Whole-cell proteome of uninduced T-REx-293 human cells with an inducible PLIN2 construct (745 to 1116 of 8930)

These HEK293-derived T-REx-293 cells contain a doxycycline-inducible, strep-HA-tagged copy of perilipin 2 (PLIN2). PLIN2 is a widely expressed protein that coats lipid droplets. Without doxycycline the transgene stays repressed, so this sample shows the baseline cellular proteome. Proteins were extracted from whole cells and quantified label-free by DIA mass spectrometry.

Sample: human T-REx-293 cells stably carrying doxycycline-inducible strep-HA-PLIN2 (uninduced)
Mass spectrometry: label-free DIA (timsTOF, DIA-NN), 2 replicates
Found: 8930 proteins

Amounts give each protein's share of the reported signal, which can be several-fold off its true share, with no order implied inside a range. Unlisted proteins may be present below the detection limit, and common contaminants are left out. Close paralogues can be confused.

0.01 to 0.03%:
symbol	protein_id	name
AARS1	P49588	Alanine--tRNA ligase, cytoplasmic
AASDHPPT	Q9NRN7	L-aminoadipate-semialdehyde dehydrogenase-phosphopantetheinyl transferase
ABCE1	P61221	ATP-binding cassette sub-family E member 1
ABRACL	Q9P1F3	Costars family protein ABRACL
ACAA2	P42765	3-ketoacyl-CoA thiolase, mitochondrial
ACADM	P11310	Medium-chain specific acyl-CoA dehydrogenase, mitochondrial
ACAT2	Q9BWD1	Acetyl-CoA acetyltransferase, cytosolic
ACO2	Q99798	Aconitate hydratase, mitochondrial
ACSL3	O95573	Fatty acid CoA ligase Acsl3
ACTL6A	O96019	Actin-like protein 6A
ACTR3	P61158	Actin-related protein 3
ADRM1	Q16186	Proteasomal ubiquitin receptor ADRM1
ADSL	P30566	Adenylosuccinate lyase
ADSS2	P30520	Adenylosuccinate synthetase isozyme 2
AGK	Q53H12	Acylglycerol kinase, mitochondrial
AKR1B1	P15121	Aldo-keto reductase family 1 member B1
AKR7A2	O43488	Aflatoxin B1 aldehyde reductase member 2
ALDH1B1	P30837	Aldehyde dehydrogenase X, mitochondrial
ALDH2	P05091	Aldehyde dehydrogenase, mitochondrial
ALDH7A1	P49419	Alpha-aminoadipic semialdehyde dehydrogenase
ALDH9A1	P49189	4-trimethylaminobutyraldehyde dehydrogenase
ALG6	Q9Y672	Dolichyl pyrophosphate Man9GlcNAc2 alpha-1,3-glucosyltransferase
ANP32E	Q9BTT0	Acidic leucine-rich nuclear phosphoprotein 32 family member E
APMAP	Q9HDC9	Adipocyte plasma membrane-associated protein
ARCN1	P48444	Coatomer subunit delta
ARF4	P18085	ADP-ribosylation factor 4
ARGLU1	Q9NWB6	Arginine and glutamate-rich protein 1
ARL1	P40616	ADP-ribosylation factor-like protein 1
ARL3	P36405	ADP-ribosylation factor-like protein 3
ATAD1	Q8NBU5	Outer mitochondrial transmembrane helix translocase
ATAD3A	Q9NVI7	ATPase family AAA domain-containing protein 3A
ATP2B1	P20020	Plasma membrane calcium-transporting ATPase 1
ATP5IF1	Q9UII2	ATPase inhibitor, mitochondrial
ATP6V1A	P38606	V-type proton ATPase catalytic subunit A
ATP6V1G1	O75348	V-type proton ATPase subunit G 1
BAZ1B	Q9UIG0	Tyrosine-protein kinase BAZ1B
BLVRA	P53004	Biliverdin reductase A
BOP1	Q14137	Ribosome biogenesis protein BOP1
BRI3BP	Q8WY22	BRI3-binding protein
BTF3	P20290	Transcription factor BTF3
BYSL	Q13895	Bystin
BZW2	Q9Y6E2	eIF5-mimic protein 1
CALCOCO2	Q13137	Calcium-binding and coiled-coil domain-containing protein 2
CAPNS1	P04632	Calpain small subunit 1
CBR1	P16152	Carbonyl reductase [NADPH] 1
CBX5	P45973	Chromobox protein homolog 5
CCAR2	Q8N163	Cell cycle and apoptosis regulator protein 2
CCDC47	Q96A33	PAT complex subunit CCDC47
CCDC86	Q9H6F5	Coiled-coil domain-containing protein 86
CD63	P08962	CD63 antigen
CDC42	P60953	Cell division control protein 42 homolog
CDC5L	Q99459	Cell division cycle 5-like protein
CDK2	P24941	Cyclin-dependent kinase 2
CFAP45	Q9UL16	Cilia- and flagella-associated protein 45
CHMP4B	Q9H444	Charged multivesicular body protein 4b
CHORDC1	Q9UHD1	Cysteine and histidine-rich domain-containing protein 1
CIAPIN1	Q6FI81	Anamorsin
CIRBP	Q14011	Cold-inducible RNA-binding protein
CKAP4	Q07065	Cytoskeleton-associated protein 4
CNDP2	Q96KP4	Cytosolic non-specific dipeptidase
CNN3	Q15417	Calponin-3
CNP	P09543	2',3'-cyclic-nucleotide 3'-phosphodiesterase
CNTRL	Q7Z7A1	Centriolin
COASY	Q13057	Bifunctional coenzyme A synthase
COIL	P38432	Coilin
COPB1	P53618	Coatomer subunit beta
COPS3	Q9UNS2	COP9 signalosome complex subunit 3
COPS4	Q9BT78	COP9 signalosome complex subunit 4
COPS7B	Q9H9Q2	COP9 signalosome complex subunit 7b
CPNE1	Q99829	Copine-1
CPNE3	O75131	Copine-3
CPSF6	Q16630	Cleavage and polyadenylation specificity factor subunit 6
CRKL	P46109	Crk-like protein
CSDE1	O75534	Cold shock domain-containing protein E1
CTNNBL1	Q8WYA6	Beta-catenin-like protein 1
CTSD	P07339	Cathepsin D
CYCS	P99999	Cytochrome c
DBN1	Q16643	Drebrin
DBNL	Q9UJU6	Drebrin-like protein
DCTPP1	Q9H773	dCTP pyrophosphatase 1
DDAH1	O94760	N(G),N(G)-dimethylarginine dimethylaminohydrolase 1
DDX23	Q9BUQ8	Probable ATP-dependent RNA helicase DDX23
DDX46	Q7L014	Probable ATP-dependent RNA helicase DDX46
DDX47	Q9H0S4	Probable ATP-dependent RNA helicase DDX47
DDX56	Q9NY93	Probable ATP-dependent RNA helicase DDX56
DENR	O43583	Density-regulated protein
DHFR	P00374	Dihydrofolate reductase
DHX30	Q7L2E3	ATP-dependent RNA helicase DHX30
DKC1	O60832	H/ACA ribonucleoprotein complex subunit DKC1
DLAT	P10515	Dihydrolipoyllysine-residue acetyltransferase component of pyruvate dehydrogenase complex, mitochondrial
DLST	P36957	Dihydrolipoyllysine-residue succinyltransferase component of 2-oxoglutarate dehydrogenase complex, mitochondrial
DNAJC7	Q99615	DnaJ homolog subfamily C member 7
DNAJC8	O75937	DnaJ homolog subfamily C member 8
DNMT1	P26358	DNA (cytosine-5)-methyltransferase 1
DSG2	Q14126	Desmoglein-2
DSTN	P60981	Destrin
EBNA1BP2	Q99848	Probable rRNA-processing protein EBP2
ECI1	P42126	Enoyl-CoA delta isomerase 1, mitochondrial
EDF1	O60869	Endothelial differentiation-related factor 1
EFNB1	P98172	Ephrin-B1
EIF2S3/EIF2S3B	P41091	Eukaryotic translation initiation factor 2 subunit 3
EIF3K	Q9UBQ5	Eukaryotic translation initiation factor 3 subunit K
EIF3M	Q7L2H7	Eukaryotic translation initiation factor 3 subunit M
EIF4E	P06730	Eukaryotic translation initiation factor 4E
EIF4G2	P78344	Eukaryotic translation initiation factor 4 gamma 2
EIF5	P55010	Eukaryotic translation initiation factor 5
ELOB	Q15370	Elongin-B
EMC2	Q15006	ER membrane protein complex subunit 2
ENAH	Q8N8S7	Protein enabled homolog
ENSA	O43768	Alpha-endosulfine
EPHX1	P07099	Epoxide hydrolase 1
ESPL1	Q14674	Separin
ESYT1	Q9BSJ8	Extended synaptotagmin-1
EXOSC4	Q9NPD3	Exosome complex component RRP41
EXOSC6	Q5RKV6	Exosome complex component MTR3
FAM162A	Q96A26	Protein FAM162A
FDFT1	P37268	Squalene synthase
FH	P07954	Fumarate hydratase, mitochondrial
FKBP10	Q96AY3	Peptidyl-prolyl cis-trans isomerase FKBP10
FKBP8	Q14318	Peptidyl-prolyl cis-trans isomerase FKBP8
FSCN1	Q16658	Fascin
FUBP3	Q96I24	Far upstream element-binding protein 3
GCN1	Q92616	Stalled ribosome sensor GCN1
GET3	O43681	ATPase GET3
GGCT	O75223	Gamma-glutamylcyclotransferase
GLOD4	Q9HC38	Glyoxalase domain-containing protein 4
GLRX3	O76003	Glutaredoxin-3
GNA11	P29992	Guanine nucleotide-binding protein subunit alpha-11
GNAI3	P08754	Guanine nucleotide-binding protein G(i) subunit alpha-3
GNL3	Q9BVP2	Guanine nucleotide-binding protein-like 3
GOLGB1	Q14789	Golgin subfamily B member 1
GOT1	P17174	Aspartate aminotransferase, cytoplasmic
GPS1	Q13098	COP9 signalosome complex subunit 1
GRB2	P62993	Growth factor receptor-bound protein 2
GTF2I	P78347	General transcription factor II-I
H1-3	P16402	Histone H1.3
HADH	Q16836	Hydroxyacyl-coenzyme A dehydrogenase, mitochondrial
HARS1	P12081	Histidine--tRNA ligase, cytoplasmic
HAT1	O14929	Histone acetyltransferase type B catalytic subunit
HDAC2	Q92769	Histone deacetylase 2
HDGF	P51858	Hepatoma-derived growth factor
HEATR1	Q9H583	HEAT repeat-containing protein 1
HMGB3	O15347	High mobility group protein B3
HMGCS1	Q01581	Hydroxymethylglutaryl-CoA synthase, cytoplasmic
HP1BP3	Q5SSJ5	Heterochromatin protein 1-binding protein 3
HYOU1	Q9Y4L1	Hypoxia up-regulated protein 1
IARS2	Q9NSE4	Isoleucine--tRNA ligase, mitochondrial
IDH1	O75874	Isocitrate dehydrogenase [NADP] cytoplasmic
IDH3B	O43837	Isocitrate dehydrogenase [NAD] subunit beta, mitochondrial
IGF2BP3	O00425	Insulin-like growth factor 2 mRNA-binding protein 3
INTS6	Q9UL03	Integrator complex subunit 6
ISYNA1	Q9NPH2	Inositol-3-phosphate synthase 1
JPT1	Q9UK76	Jupiter microtubule associated homolog 1
JPT2	Q9H910	Jupiter microtubule associated homolog 2
JUND	P17535	Transcription factor JunD
KARS1	Q15046	Lysine--tRNA ligase
KCTD12	Q96CX2	BTB/POZ domain-containing protein KCTD12
KLC2	Q9H0B6	Kinesin light chain 2
KRR1	Q13601	KRR1 small subunit processome component homolog
KRT19	P08727	Keratin, type I cytoskeletal 19
KTN1	Q86UP2	Kinectin
LAMP1	P11279	Lysosome-associated membrane glycoprotein 1
LAP3	P28838	Cytosol aminopeptidase
LARP1	Q6PKG0	La-related protein 1
LETM1	O95202	Mitochondrial proton/calcium exchanger protein
LGALS3BP	Q08380	Galectin-3-binding protein
LIMA1	Q9UHB6	LIM domain and actin-binding protein 1
LMAN1	P49257	Protein ERGIC-53
LMAN2	Q12907	Vesicular integral-membrane protein VIP36
LONP1	P36776	Lon protease homolog, mitochondrial
LSM12	Q3MHD2	Protein LSM12
LSM4	Q9Y4Z0	U6 snRNA-associated Sm-like protein LSm4
LSM8	O95777	U6 snRNA-associated Sm-like protein LSm8
LUC7L2	Q9Y383	Putative RNA-binding protein Luc7-like 2
LYAR	Q9NX58	Cell growth-regulating nucleolar protein
MAGOHB	Q96A72	Protein mago nashi homolog 2
MAOA	P21397	Amine oxidase [flavin-containing] A
MAP4	P27816	Microtubule-associated protein 4
MAT2B	Q9NZL9	Methionine adenosyltransferase 2 subunit beta
MCM4	P33991	DNA replication licensing factor MCM4
MCM6	Q14566	DNA replication licensing factor MCM6
MDN1	Q9NU22	Midasin
ME1	P48163	NADP-dependent malic enzyme
ME2	P23368	NAD-dependent malic enzyme, mitochondrial
MLEC	Q14165	Malectin
MPDU1	O75352	Mannose-P-dolichol utilization defect 1 protein
MRPL13	Q9BYD1	Large ribosomal subunit protein uL13m
MRPL39	Q9NYK5	Large ribosomal subunit protein mL39
MRPS7	Q9Y2R9	Small ribosomal subunit protein uS7m
MTA2	O94776	Metastasis-associated protein MTA2
MTHFD1L	Q6UB35	Monofunctional C1-tetrahydrofolate synthase, mitochondrial
MYCBP	Q99417	c-Myc-binding protein
MYG1	Q9HB07	MYG1 exonuclease
NAA10	P41227	N-alpha-acetyltransferase 10
NAA50	Q9GZZ1	N-alpha-acetyltransferase 50
NAMPT	P43490	Nicotinamide phosphoribosyltransferase
NARS1	O43776	Asparagine--tRNA ligase, cytoplasmic
NAT10	Q9H0A0	RNA cytidine acetyltransferase
NDRG1	Q92597	Protein NDRG1
NDUFA5	Q16718	NADH dehydrogenase [ubiquinone] 1 alpha subcomplex subunit 5
NDUFA8	P51970	NADH dehydrogenase [ubiquinone] 1 alpha subcomplex subunit 8
NDUFAF2	Q8N183	NADH dehydrogenase [ubiquinone] 1 alpha subcomplex assembly factor 2
NDUFAF4	Q9P032	NADH dehydrogenase [ubiquinone] 1 alpha subcomplex assembly factor 4
NDUFB9	Q9Y6M9	NADH dehydrogenase [ubiquinone] 1 beta subcomplex subunit 9
NDUFS1	P28331	NADH-ubiquinone oxidoreductase 75 kDa subunit, mitochondrial
NDUFS2	O75306	NADH dehydrogenase [ubiquinone] iron-sulfur protein 2, mitochondrial
NEDD8	Q15843	Ubiquitin-like protein NEDD8
NFATC2IP	Q8NCF5	NFATC2-interacting protein
NIFK	Q9BYG3	MKI67 FHA domain-interacting nucleolar phosphoprotein
NOC3L	Q8WTT2	Nucleolar complex protein 3 homolog
NOP14	P78316	Nucleolar protein 14
NOP16	Q9Y3C1	Nucleolar protein 16
NUDT19	A8MXV4	Acyl-coenzyme A diphosphatase NUDT19
NUP155	O75694	Nuclear pore complex protein Nup155
NUP205	Q92621	Nuclear pore complex protein Nup205
OTUB1	Q96FW1	Ubiquitin thioesterase OTUB1
P3H1	Q32P28	Prolyl 3-hydroxylase 1
PABPN1	Q86U42	Polyadenylate-binding protein 2
PAFAH1B1	P43034	Platelet-activating factor acetylhydrolase IB subunit beta
PCNP	Q8WW12	PEST proteolytic signal-containing nuclear protein
PDHB	P11177	Pyruvate dehydrogenase E1 component subunit beta, mitochondrial
PDS5A	Q29RF7	Sister chromatid cohesion protein PDS5 homolog A
PFDN1	O60925	Prefoldin subunit 1
PFDN5	Q99471	Prefoldin subunit 5
PFDN6	O15212	Prefoldin subunit 6
PGLS	O95336	6-phosphogluconolactonase
PGRMC2	O15173	Membrane-associated progesterone receptor component 2
PMPCA	Q10713	Mitochondrial-processing peptidase subunit alpha
POLDIP2	Q9Y2S7	Polymerase delta-interacting protein 2
POLDIP3	Q9BY77	Polymerase delta-interacting protein 3
POLR2E	P19388	DNA-directed RNA polymerases I, II, and III subunit RPABC1
PPAT	Q06203	Amidophosphoribosyltransferase
PPIH	O43447	Peptidyl-prolyl cis-trans isomerase H
PPIL1	Q9Y3C6	Peptidyl-prolyl cis-trans isomerase-like 1
PPM1G	O15355	Protein phosphatase 1G
PPP1CA	P62136	Serine/threonine-protein phosphatase PP1-alpha catalytic subunit
PPP1CB	P62140	Serine/threonine-protein phosphatase PP1-beta catalytic subunit
PPP2R5C	Q13362	Serine/threonine-protein phosphatase 2A 56 kDa regulatory subunit gamma isoform
PPP5C	P53041	Serine/threonine-protein phosphatase 5
PPT1	P50897	Palmitoyl-protein thioesterase 1
PRPF40A	O75400	Pre-mRNA-processing factor 40 homolog A
PSMA2	P25787	Proteasome subunit alpha type-2
PSMB7	Q99436	Proteasome subunit beta type-7
PSMC6	P62333	26S proteasome regulatory subunit 10B
PSMD13	Q9UNM6	26S proteasome non-ATPase regulatory subunit 13
PSMD4	P55036	26S proteasome non-ATPase regulatory subunit 4
PSMD7	P51665	26S proteasome non-ATPase regulatory subunit 7
PSPC1	Q8WXF1	Paraspeckle component 1
PTBP2	Q9UKA9	Polypyrimidine tract-binding protein 2
PTMS	P20962	Parathymosin
PTPA	Q15257	Serine/threonine-protein phosphatase 2A activator
PTPN11	Q06124	Tyrosine-protein phosphatase non-receptor type 11
PTRH2	Q9Y3E5	Peptidyl-tRNA hydrolase 2, mitochondrial
PYCR2	Q96C36	Pyrroline-5-carboxylate reductase 2
RAB14	P61106	Ras-related protein Rab-14
RAB18	Q9NP72	Ras-related protein Rab-18
RAB1A	P62820	Ras-related protein Rab-1A
RAB21	Q9UL25	Ras-related protein Rab-21
RAB2A	P61019	Ras-related protein Rab-2A
RAB35	Q15286	Ras-related protein Rab-35
RAB8A	P61006	Ras-related protein Rab-8A
RAD23B	P54727	UV excision repair protein RAD23 homolog B
RAD50	Q92878	DNA repair protein RAD50
RAE1	P78406	mRNA export factor RAE1
RBBP7	Q16576	Histone-binding protein RBBP7
RBM25	P49756	RNA-binding protein 25
RBM28	Q9NW13	RNA-binding protein 28
RBM4	Q9BWF3	RNA-binding protein 4
RCN2	Q14257	Reticulocalbin-2
RDX	P35241	Radixin
RER1	O15258	Protein RER1
RFC2	P35250	Replication factor C subunit 2
RFC3	P40938	Replication factor C subunit 3
RHOA	P61586	Transforming protein RhoA
RNH1	P13489	Ribonuclease inhibitor
RPA1	P27694	Replication protein A 70 kDa DNA-binding subunit
RPF2	Q9H7B2	Ribosome production factor 2 homolog
RPL38	P63173	Large ribosomal subunit protein eL38
RPL7L1	Q6DKI1	Ribosomal protein uL30-like
RPS27L	Q71UM5	Ribosomal protein eS27-like
RRP1	P56182	Ribosomal RNA processing protein 1 homolog A
RRP12	Q5JTH9	RRP12-like protein
RRP1B	Q14684	Ribosomal RNA processing protein 1 homolog B
RRS1	Q15050	Ribosome biogenesis regulatory protein homolog
RTN3	O95197	Reticulon-3
RTN4	Q9NQC3	Reticulon-4
RTRAF	Q9Y224	RNA transcription, translation and transport factor protein
SACM1L	Q9NTJ5	Phosphatidylinositol-3-phosphatase SAC1
SAE1	Q9UBE0	SUMO-activating enzyme subunit 1
SARS2	Q9NP81	Serine--tRNA ligase, mitochondrial
SCAMP3	O14828	Secretory carrier-associated membrane protein 3
SDHA	P31040	Succinate dehydrogenase [ubiquinone] flavoprotein subunit, mitochondrial
SEC61A1	P61619	Protein transport protein Sec61 subunit alpha isoform 1
SEC63	Q9UGP8	Translocation protein SEC63 homolog
SELENOI	Q9C0D9	Ethanolaminephosphotransferase 1
SEPHS1	P49903	Selenide, water dikinase 1
SEPTIN2	Q15019	Septin-2
SF1	Q15637	Splicing factor 1
SF3B6	Q9Y3B4	Splicing factor 3B subunit 6
SGTA	O43765	Small glutamine-rich tetratricopeptide repeat-containing protein alpha
SIPA1L1	O43166	Signal-induced proliferation-associated 1-like protein 1
SLC25A1	P53007	Tricarboxylate transport protein, mitochondrial
SLC25A11	Q02978	Mitochondrial 2-oxoglutarate/malate carrier protein
SLC25A13	Q9UJS0	Electrogenic aspartate/glutamate antiporter SLC25A13, mitochondrial
SLC7A5	Q01650	Large neutral amino acids transporter small subunit 1
SLIRP	Q9GZT3	SRA stem-loop-interacting RNA-binding protein, mitochondrial
SMARCA5	O60264	SWI/SNF-related matrix-associated actin-dependent regulator of chromatin subfamily A member 5
SMC1A	Q14683	Structural maintenance of chromosomes protein 1A
SMC3	Q9UQE7	Structural maintenance of chromosomes protein 3
SMU1	Q2TAY7	WD40 repeat-containing protein SMU1
SNW1	Q13573	SNW domain-containing protein 1
SON	P18583	Protein SON
SPTBN1	Q01082	Spectrin beta chain, non-erythrocytic 1
SRP19	P09132	Signal recognition particle 19 kDa protein
SRP68	Q9UHB9	Signal recognition particle subunit SRP68
SRPK1	Q96SB4	SRSF protein kinase 1
SRRT	Q9BXP5	Serrate RNA effector molecule homolog
SRSF11	Q05519	Serine/arginine-rich splicing factor 11
SRSF4	Q08170	Serine/arginine-rich splicing factor 4
SRSF5	Q13243	Serine/arginine-rich splicing factor 5
STX7	O15400	Syntaxin-7
STX8	Q9UNK0	Syntaxin-8
SUMF2	Q8NBJ7	Inactive C-alpha-formylglycine-generating enzyme 2
TACO1	Q9BSH4	Translational activator of cytochrome c oxidase 1
TBL3	Q12788	Transducin beta-like protein 3
TFAM	Q00059	Transcription factor A, mitochondrial
TFG	Q92734	Protein TFG
TFRC	P02786	Transferrin receptor protein 1
THOC2	Q8NI27	THO complex subunit 2
TIMM17A	Q99595	Mitochondrial import inner membrane translocase subunit Tim17-A
TLN1	Q9Y490	Talin-1
TMED2	Q15363	Transmembrane emp24 domain-containing protein 2
TMED9	Q9BVK6	Transmembrane emp24 domain-containing protein 9
TMEM109	Q9BVC6	Voltage-gated monoatomic cation channel TMEM109
TMEM38B	Q9NVV0	Trimeric intracellular cation channel type B
TMEM43	Q9BTV4	Transmembrane protein 43
TMEM97	Q5BJF2	Sigma intracellular receptor 2
TMX2	Q9Y320	Thioredoxin-related transmembrane protein 2
TNPO1	Q92973	Transportin-1
TOMM20	Q15388	Mitochondrial import receptor subunit TOM20 homolog
TPD52L2	O43399	Tumor protein D54
TPM1	P09493	Tropomyosin alpha-1 chain
TPR	P12270	Nucleoprotein TPR
TRIP13	Q15645	Pachytene checkpoint protein 2 homolog
TRRAP	Q9Y4A5	Transformation/transcription domain-associated protein
TSPAN3	O60637	Tetraspanin-3
TUBA4A	P68366	Tubulin alpha-4A chain
TUBB4A/TUBB/TUBB4B/…	P04350	Tubulin beta-4A chain
TXNDC12	O95881	Thioredoxin domain-containing protein 12
TXNL1	O43396	Thioredoxin-like protein 1
U2SURP	O15042	U2 snRNP-associated SURP motif-containing protein
UBAP2L	Q14157	Ubiquitin-associated protein 2-like
UBE2I	P63279	SUMO-conjugating enzyme UBC9
UBE2K	P61086	Ubiquitin-conjugating enzyme E2 K
UBTF	P17480	Nucleolar transcription factor 1
UHRF1	Q96T88	E3 ubiquitin-protein ligase UHRF1
UQCRB	P14927	Cytochrome b-c1 complex subunit 7
USP39	Q53GS9	Ubiquitin carboxyl-terminal hydrolase 39
USP5	P45974	Ubiquitin carboxyl-terminal hydrolase 5
VAPA	Q9P0L0	Vesicle-associated membrane protein-associated protein A
VAPB	O95292	Vesicle-associated membrane protein-associated protein B/C
VAT1	Q99536	Synaptic vesicle membrane protein VAT-1 homolog
VPS26A	O75436	Vacuolar protein sorting-associated protein 26A
VPS29	Q9UBQ0	Vacuolar protein sorting-associated protein 29
VPS35	Q96QK1	Vacuolar protein sorting-associated protein 35
VRK1	Q99986	Serine/threonine-protein kinase VRK1
WBP11	Q9Y2W2	WW domain-binding protein 11
WDR18	Q9BV38	WD repeat-containing protein 18
WDR3	Q9UNX4	WD repeat-containing protein 3
WDR77	Q9BQA1	Methylosome protein WDR77
XRN2	Q9H0D6	5'-3' exoribonuclease 2
YARS2	Q9Y2Z4	Tyrosine--tRNA ligase, mitochondrial